## XELAEV_18014822mg (RING-type E3 ubiquitin transferase), Xenopus laevis

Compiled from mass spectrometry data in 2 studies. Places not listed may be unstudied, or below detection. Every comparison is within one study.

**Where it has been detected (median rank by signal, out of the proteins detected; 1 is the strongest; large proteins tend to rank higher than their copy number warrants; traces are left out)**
  oocytes: #320 of 5100 (1 study)
  D11 blastomere: #200 of 430 (1 study)

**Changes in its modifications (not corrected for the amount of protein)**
  S437 phosphorylation (A0A974HVC1): progesterone-matured Xenopus laevis oocytes injected with HA-TRIM21 mRNA; Gwl depletion vs control antibody, at germinal vesicle breakdown: 5.6x lower (n=5)
  S437 phosphorylation (A0A974HVC1): progesterone-matured Xenopus laevis oocytes injected with HA-TRIM21 mRNA; Gwl depletion vs control antibody, 4 h after germinal vesicle breakdown: 10x lower (n=5)